**Homo sapiens PSPC1 Paraspeckle component 1 (entries 1 to 257 of 1031)**

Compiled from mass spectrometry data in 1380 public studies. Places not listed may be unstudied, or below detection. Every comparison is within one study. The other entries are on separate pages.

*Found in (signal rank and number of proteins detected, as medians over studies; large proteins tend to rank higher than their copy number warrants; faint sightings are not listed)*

NCI-H929 cells — no. 220 of 8500 (1 study)
cortical plate — no. 140 of 2600 (1 study)
JJN-3 cells — no. 290 of 8400 (1 study)
KCNR cells — no. 300 of 8700 (1 study)
neurons — no. 260 of 5800 (1 study)
MAST109 cells — no. 340 of 8700 (1 study)
double-positive cells — no. 300 of 5800 (1 study)
Mast97 cells — no. 380 of 8700 (1 study)
OV81.2 cells — no. 340 of 7200 (1 study)
PeTa cells — no. 260 of 3700 (1 study)
Merkel cell carcinoma xenograft tumor (Homo sapiens with Mus musculus) — no. 440 of 11000 (1 study)
renal proximal tubular epithelial cells — no. 370 of 7500 (1 study)
dentate gyrus — no. 300 of 4900 (1 study)
embryonic stem cells — no. 370 of 7100 (6 studies, 280 to 760)
renal proximal tubular epithelial cells (Homo sapiens with BK polyomavirus) — no. 390 of 7500 (1 study)
OV231 cells — no. 390 of 7200 (1 study)
D283 Med cells — no. 450 of 9600 (1 study)
medulloblastoma tumor — no. 430 of 8300 (1 study)
endometrium — no. 300 of 4000 (1 study)
breast cell lines — no. 230 of 2300 (1 study)
H9 embryonic stem cells — no. 330 of 4600 (1 study)
Flp-In T-REx 293 cells — no. 450 of 8300 (1 study)
Huh-7 Lunet cells — no. 260 of 2700 (1 study)
OCI-Ly1 cells — no. 440 of 7900 (1 study)
iPSC-derived dopaminergic neurons — no. 480 of 8800 (1 study)
medulloblastoma — no. 450 of 7700 (2 studies, 410 to 500)
ventricular zone — no. 260 of 2600 (1 study)
LS180 cells — no. 540 of 11000 (1 study)
HEK293A cells — no. 350 of 4400 (1 study)
LP-1 cells — no. 480 of 8100 (1 study)
testis — no. 340 of 3900 (2 studies, 270 to 410)
bone marrow stromal stem cells — no. 330 of 3700 (1 study)
VCaP cells — no. 440 of 6300 (2 studies, 410 to 470)
OMM2.3 cells — no. 320 of 3300 (1 study)
iPSC-derived neural cells — no. 510 of 8300 (1 study)
iPSC-derived cortical neurons — no. 420 of 5500 (2 studies, 360 to 470)
WaGa cells (Homo sapiens with Merkel cell polyomavirus) — no. 370 of 4200 (1 study)
trophectoderm-like cells — no. 540 of 8600 (1 study)
embryoid bodies — no. 490 of 7200 (1 study)
BeWo b30 cells — no. 380 of 4000 (1 study)
RC-K8 cells — no. 520 of 7800 (1 study)
retinal pigment epithelium — no. 510 of 7100 (1 study)
Hep3B2.1-7 cells — no. 500 of 6600 (1 study)
KMS-34 cells — no. 420 of 4700 (1 study)
Purkinje cells — no. 360 of 3400 (1 study)
hESC-derived organoids — no. 520 of 7200 (1 study)
HLE-B3 cells — no. 420 of 4600 (1 study)
OPM-2 cells — no. 560 of 8100 (1 study)
mammary xenograft tumor (Homo sapiens with Mus musculus) — no. 560 of 8100 (1 study)
stem cell-derived cerebral organoids — no. 460 of 5600 (1 study)
cortical organoids — no. 440 of 4800 (5 studies, 350 to 710)
teratoma — no. 370 of 3400 (1 study)
telencephalic organoids — no. 490 of 5900 (1 study)
AML cells — no. 500 of 6000 (3 studies, 370 to 660)
Huh7 cells — no. 520 of 6500 (14 studies, middle half 400 to 720)
peripheral blood leukemia cells — no. 490 of 5600 (3 studies, 480 to 620)
induced neurons — no. 500 of 5900 (5 studies, 420 to 730)
MD55A3 cells — no. 580 of 7700 (1 study)
1411H cells — no. 300 of 2100 (1 study)
peripheral blood AML blasts — no. 500 of 5500 (1 study)
KM12 cells — no. 500 of 5500 (2 studies, 320 to 670)
cerebral organoids — no. 500 of 5400 (9 studies, middle half 410 to 520)
B-ALL cells — no. 290 of 1800 (1 study)
HMC3 cells — no. 610 of 8100 (2 studies, 520 to 710)
451Lu cells — no. 430 of 4000 (1 study)
neural progenitor cells — no. 430 of 4000 (6 studies, 290 to 820)
EBC-1 cells — no. 480 of 5000 (2 studies, 280 to 690)
neural stem cells — no. 640 of 8400 (2 studies, 600 to 670)
Huh7 cells (Homo sapiens with Severe acute respiratory syndrome coronavirus 2) — no. 530 of 5900 (2 studies, 490 to 580)
K029A cells — no. 580 of 6600 (1 study)
iPSC-derived neuronal cells — no. 630 of 7600 (1 study)
pluripotent stem cell-derived neurons — no. 460 of 4100 (1 study)
SEM cells — no. 670 of 8100 (1 study)
TEX cells — no. 610 of 6800 (1 study)
fibroblasts (Homo sapiens with Human betaherpesvirus 5) — no. 620 of 6900 (1 study)
JeKo-1 cells — no. 560 of 5500 (1 study)
LUHMES cells — no. 510 of 4700 (2 studies, 320 to 710)
TIG-3 cells — no. 610 of 6700 (1 study)
CD34+ hematopoietic stem/progenitor cells — no. 630 of 7000 (1 study)
ABC-1 cells — no. 440 of 3300 (1 study)
HepAD38 cells — no. 500 of 4400 (1 study)
CHLA-266 cells — no. 400 of 2700 (1 study)
MV4-11 cells — no. 620 of 6300 (6 studies, 460 to 1100)
EOL-1 cells — no. 590 of 5900 (1 study)
NT2 cells — no. 610 of 6100 (2 studies, 480 to 740)
MOLT-4 cells — no. 580 of 5600 (2 studies, 580 to 590)
RD cells — no. 690 of 7700 (2 studies, 610 to 770)
cortical neurons — no. 370 of 2200 (1 study)
BT40 cells — no. 540 of 4600 (1 study)
MEG-01 cells — no. 670 of 7300 (2 studies, 630 to 710)
PEO1 cells — no. 630 of 6300 (1 study)
SaOS-2 cells — no. 580 of 5400 (2 studies, 470 to 690)
MKL-1 cells (Homo sapiens with Merkel cell polyomavirus) — no. 500 of 3900 (1 study)
induced pluripotent stem cells — no. 660 of 7000 (20 studies, middle half 460 to 710)
OCI-AML5 cells — no. 610 of 5900 (1 study)
KG-1a cells — no. 620 of 6000 (1 study)
SU.86.86 cells — no. 710 of 7900 (1 study)
KM12C cells — no. 660 of 6800 (1 study)
RKO cells — no. 590 of 5200 (9 studies, middle half 530 to 620)
A375R cells — no. 610 of 5600 (1 study)
peripheral blood leukocytes — no. 520 of 4100 (1 study)
1BR3-hTERT cells — no. 700 of 7400 (1 study)
TT cells — no. 740 of 8100 (1 study)
HEL92.1.7 cells — no. 630 of 5800 (1 study)
iPSC-derived midbrain progenitor cells — no. 670 of 6700 (1 study)
striatum — no. 240 of 840 (1 study)
HEK293 Flp-In cells — no. 760 of 8400 (1 study)
kidney organoids — no. 510 of 3800 (2 studies, 470 to 560)
brain organoids (Homo sapiens with Oropouche virus) — no. 600 of 5200 (1 study)
BT-549 cells — no. 640 of 5900 (4 studies, 410 to 880)
B cells — no. 450 of 2900 (3 studies, 260 to 820)
KARPAS-45 cells — no. 490 of 3400 (1 study)
A2780 cells — no. 660 of 6100 (4 studies, 440 to 930)
SNU-C5 cells (Homo sapiens with Escherichia coli) — no. 810 of 9100 (1 study)
293T cells (Homo sapiens with Severe acute respiratory syndrome coronavirus 2) — no. 740 of 7600 (1 study)
neural stem cell spheroids — no. 440 of 2600 (1 study)
iPSC-derived neurons — no. 700 of 6800 (6 studies, 240 to 840)
T-REx-293 cells — no. 720 of 7100 (2 studies, 620 to 820)
SW1463 cells — no. 800 of 8600 (1 study)
HK-2 cells (Homo sapiens with Severe acute respiratory syndrome coronavirus 2) — no. 570 of 4300 (1 study)
urothelial cells (Homo sapiens with BK polyomavirus) — no. 750 of 7500 (1 study)
pancreatic neuroendocrine neoplasm — no. 730 of 7000 (1 study)
T-ALL cells — no. 600 of 4800 (2 studies, 370 to 840)
iPSC-derived cardiomyocytes — no. 590 of 4600 (8 studies, middle half 430 to 1000)
RH36 cells — no. 570 of 4300 (1 study)
urothelial cells — no. 760 of 7500 (1 study)
differentiated neurons — no. 510 of 3200 (1 study)
iPSC-derived podocytes — no. 520 of 3400 (1 study)
KM12SM cells — no. 740 of 6700 (1 study)
KM12L4a cells — no. 680 of 5600 (1 study)
SNU-C5 cells — no. 800 of 8000 (1 study)
QBI-293 cells — no. 750 of 7000 (1 study)
prostate cancer organoids — no. 760 of 7100 (1 study)
KYSE-270 cells — no. 830 of 8300 (1 study)
MOLM-13 cells — no. 630 of 4800 (4 studies, 600 to 1000)
gastric cancer cell lines — no. 790 of 7500 (1 study)
frontal lobe — no. 500 of 3000 (1 study)
ML-2 cells — no. 700 of 5800 (1 study)
OCI-AML3 cells — no. 610 of 4300 (3 studies, 420 to 700)
low-grade serous ovarian carcinoma cell lines — no. 680 of 5500 (1 study)
urinary bladder — no. 510 of 3100 (2 studies, 240 to 780)
PSN1 cells — no. 880 of 8900 (1 study)
22Rv1 cells — no. 660 of 5100 (9 studies, middle half 600 to 780)
DU145 cells — no. 740 of 6200 (2 studies, 630 to 840)
BE(2)-C cells — no. 690 of 5400 (2 studies, 600 to 780)
NB1 cells — no. 860 of 8300 (2 studies, 780 to 940)
LNCaP AI cells — no. 770 of 6700 (1 study)
SK-MEL-147 cells — no. 840 of 8000 (1 study)
MelJuSo cells — no. 670 of 5000 (2 studies, 500 to 840)
NCI-H1568 cells — no. 800 of 7200 (1 study)
NB4 cells — no. 670 of 4900 (2 studies, 570 to 760)
lentoid bodies — no. 890 of 8700 (1 study)
Ewing sarcoma cells — no. 810 of 7300 (1 study)
AML blasts — no. 680 of 5000 (1 study)
HD-MB03 cells — no. 630 of 4300 (2 studies, 510 to 760)
midbrain organoids — no. 640 of 4400 (2 studies, 450 to 830)
iPSC-derived cardiomyocyte differentiation culture — no. 640 of 4400 (1 study)
THP-1 cells (Homo sapiens with Semliki Forest virus) — no. 680 of 4900 (1 study)
N/TERT-1 keratinocytes — no. 810 of 6900 (1 study)
cervical squamous cell carcinoma cells — no. 780 of 6300 (1 study)
LS174T cells — no. 670 of 4700 (2 studies, 620 to 720)
SIG-M5 cells — no. 750 of 5800 (1 study)
acute myeloid leukemia cells — no. 640 of 4300 (1 study)
WM-266-4 cells — no. 490 of 2500 (1 study)
HT-1080 cells — no. 700 of 5000 (5 studies, 520 to 920)
HAP1 cells — no. 830 of 7000 (12 studies, middle half 730 to 940)
293T cells — no. 730 of 5400 (2 studies, 700 to 750)
THP-1 cells — no. 660 of 4400 (20 studies, middle half 490 to 760)
MCF7 cells — no. 650 of 4200 (35 studies, middle half 530 to 880)
mobilized peripheral blood CD34+ cells — no. 910 of 8300 (1 study)
IMR-32 cells — no. 560 of 3200 (1 study)
brainstem organoids — no. 550 of 3000 (1 study)
BT-474 cells — no. 770 of 5800 (4 studies, 300 to 1900)
cerebellar white matter — no. 300 of 890 (1 study)
EA.hy926 cells — no. 900 of 7900 (2 studies, 840 to 950)
bone marrow leukemic blasts — no. 470 of 2200 (1 study)
OVCAR-3 cells — no. 870 of 7300 (3 studies, 450 to 1200)
Caco-2 cells (Homo sapiens with Severe acute respiratory syndrome coronavirus 2) — no. 720 of 5100 (4 studies, 530 to 1200)
HT-29 cells — no. 860 of 7100 (6 studies, 580 to 1700)
NCM460 cells — no. 370 of 1300 (1 study)
astrocytes (Homo sapiens with Human immunodeficiency virus 1 with Severe acute respiratory syndrome coronavirus 2) — no. 760 of 5600 (1 study)
stem cell-derived islets — no. 700 of 4700 (1 study)
CD4+ T cells — no. 740 of 5200 (4 studies, 610 to 850)
Ewing sarcoma xenograft tumors (Homo sapiens with Mus musculus) — no. 760 of 5600 (1 study)
BT-20 cells — no. 800 of 6000 (2 studies, 770 to 840)
LOUCY cells — no. 630 of 3600 (1 study)
SW48 cells — no. 600 of 3400 (1 study)
LS1034 cells — no. 930 of 7900 (1 study)
choroid plexus organoids — no. 830 of 6300 (1 study)
MM.1S cells — no. 780 of 5600 (8 studies, middle half 720 to 930)
skin tumor — no. 840 of 6500 (1 study)
skeletal muscle organoids — no. 320 of 920 (1 study)
LN-229 cells — no. 560 of 2900 (1 study)
U1 cells (Homo sapiens with Human immunodeficiency virus 1) — no. 840 of 6400 (1 study)
Flp-In 293 cells — no. 920 of 7700 (1 study)
AC16 cells (Homo sapiens with Severe acute respiratory syndrome coronavirus 2) — no. 700 of 4400 (1 study)
bone marrow plasma cells — no. 740 of 4900 (2 studies, 610 to 870)
brain endothelial cells — no. 970 of 8500 (1 study)
prostate cancer cells — no. 710 of 4500 (4 studies, 390 to 740)
MFM223 and MDA-MB-231 cells — no. 880 of 6900 (1 study)
Huh7 cells (Homo sapiens with SARS coronavirus) — no. 850 of 6500 (1 study)
Huh7 xenograft tumor (Homo sapiens with Mus musculus) — no. 710 of 4400 (1 study)
leukemic stem/progenitor cells — no. 940 of 7800 (1 study)
AMO-1 cells — no. 670 of 3900 (2 studies, 370 to 970)
ALL-SIL cells — no. 610 of 3300 (1 study)
A549 cells (Homo sapiens with Human adenovirus C serotype 5) — no. 800 of 5600 (1 study)
2102Ep cells — no. 600 of 3200 (1 study)
HMy2.C1R cells — no. 940 of 7700 (1 study)
luminal progenitor cells — no. 820 of 5800 (1 study)
Caco-2 cells — no. 720 of 4500 (7 studies, 260 to 1700)
melanoma — no. 920 of 7300 (3 studies, 740 to 1600)
CD8+ CAR-T cells — no. 860 of 6400 (1 study)
prostate tumor xenograft — no. 420 of 1500 (1 study)
ME-1 cells — no. 830 of 5800 (1 study)
pancreatic cancer cells — no. 860 of 6300 (3 studies, 850 to 1800)
UT-7 cells — no. 830 of 5900 (1 study)
lung adenocarcinoma cells — no. 920 of 7100 (2 studies, 620 to 1200)
melanoma tumor — no. 570 of 2700 (1 study)
breast tumor — no. 670 of 3700 (8 studies, middle half 640 to 770)
SKM-1 cells — no. 850 of 6000 (1 study)
IMR-90 cells — no. 960 of 7500 (1 study)
HFFF-TERT fibroblasts (Homo sapiens with human cytomegalovirus) — no. 840 of 5800 (1 study)
transplanted colon organoids — no. 760 of 4700 (1 study)
PNT1A cells — no. 810 of 5300 (1 study)
H1792 cells — no. 600 of 2900 (1 study)
RMG-1 cells — no. 560 of 2500 (1 study)
iPSC-derived cardiac cells — no. 920 of 6800 (1 study)
SW480 cells — no. 900 of 6500 (9 studies, middle half 690 to 1000)
DAOY cells — no. 860 of 5900 (2 studies, 640 to 1100)
Mono-Mac-6 cells — no. 860 of 6000 (1 study)
kidney endothelial cells — no. 1000 of 8500 (1 study)
ACHN cells — no. 660 of 3400 (1 study)
HEK293 cells — no. 820 of 5400 (53 studies, middle half 610 to 1100)
WM239A cells — no. 950 of 7200 (1 study)
A549-hACE2 cells — no. 920 of 6700 (1 study)
iPSC-derived retinal pigment epithelium — no. 980 of 7600 (1 study)
glioblastoma cells — no. 800 of 5000 (6 studies, 530 to 1800)
iPSC-derived midbrain dopaminergic neurons — no. 930 of 6800 (2 studies, 730 to 1100)
SK-MEL-2 cells — no. 920 of 6600 (1 study)
SK-N-BE(2)-C cells — no. 780 of 4700 (1 study)
spleen — no. 640 of 3200 (1 study)
CD4+ CAR-T cells — no. 810 of 5100 (1 study)
A549-hACE2 cells (Homo sapiens with Severe acute respiratory syndrome coronavirus 2) — no. 930 of 6700 (1 study)
HEK293T cells — no. 790 of 4900 (48 studies, middle half 580 to 1000)
SET-2 cells — no. 870 of 5900 (1 study)
AGS cells — no. 830 of 5300 (3 studies, 820 to 840)
SUP-T1 cells — no. 600 of 2700 (2 studies, 570 to 620)
entorhinal cortex — no. 800 of 4800 (1 study)
UPMM3 cells — no. 650 of 3200 (1 study)
lung endothelial cells — no. 1100 of 8500 (1 study)
NCI-H660 cells — no. 1100 of 9500 (1 study)
EGI-1 cells — no. 880 of 5800 (1 study)
OVCAR-8 cells — no. 900 of 6000 (3 studies, 740 to 1300)
SK-N-BE(2) cells — no. 940 of 6600 (2 studies, 770 to 1100)
MDA-MB-231 cells — no. 750 of 4100 (40 studies, middle half 620 to 1100)
SK-N-SH cells (Homo sapiens with Severe acute respiratory syndrome coronavirus 2) — no. 800 of 4600 (1 study)
epithelial cells — no. 630 of 2900 (1 study)